## Mus musculus Predicted gene 10036 (Gm10036) [E9PYL9]

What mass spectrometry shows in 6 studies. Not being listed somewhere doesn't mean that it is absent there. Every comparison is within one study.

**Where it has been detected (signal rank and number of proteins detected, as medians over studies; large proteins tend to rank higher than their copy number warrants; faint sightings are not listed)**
• kidney (Mus musculus with Mouse kidney parvovirus)	no. 450 of 2100 (1 study)
• cortical astrocytes	no. 340 of 1200 (1 study)
• tendon	no. 920 of 2300 (1 study)
• muscle	no. 1200 of 3500 (1 study)

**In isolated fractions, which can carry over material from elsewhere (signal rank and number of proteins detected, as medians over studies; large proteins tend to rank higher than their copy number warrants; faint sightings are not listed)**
• bone marrow-derived dendritic cells, phagosomes	no. 81 of 2300 (1 study)

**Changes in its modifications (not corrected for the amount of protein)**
• T47 phosphorylation (E9PYL9): ULK1/ULK2 double knockout mouse embryonic fibroblasts; HBSS starvation (1 h) vs fed DMEM, in ULK1-re-expressing cells: 1.7-fold higher (n=5)